**Annexin (Os09g0394900), Oryza sativa**

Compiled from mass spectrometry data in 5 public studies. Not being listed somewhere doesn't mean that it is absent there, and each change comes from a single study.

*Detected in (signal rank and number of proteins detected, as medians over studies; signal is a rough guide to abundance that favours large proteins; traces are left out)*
- shoot (Oryza sativa with Rhizoctonia solani) | rank 380 of 4300 (1 study)
- shoot | rank 400 of 4300 (1 study)
- seed | rank 1100 of 6000 (1 study)
- leaf | rank 1300 of 7500 (3 studies, 980 to 1400)

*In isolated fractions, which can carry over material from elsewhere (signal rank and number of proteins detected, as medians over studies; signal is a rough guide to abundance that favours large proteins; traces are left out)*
- leaf sheath, plasma membrane | rank 250 of 1900 (1 study)
- leaf, plasma membrane | rank 270 of 2000 (1 study)
- shoot, extracellular vesicles (Oryza sativa with Rhizoctonia solani) | rank 360 of 3300 (1 study)
- shoot, extracellular vesicles | rank 390 of 3900 (1 study)
- etiolated seedling, plasma membrane | rank 310 of 1500 (1 study)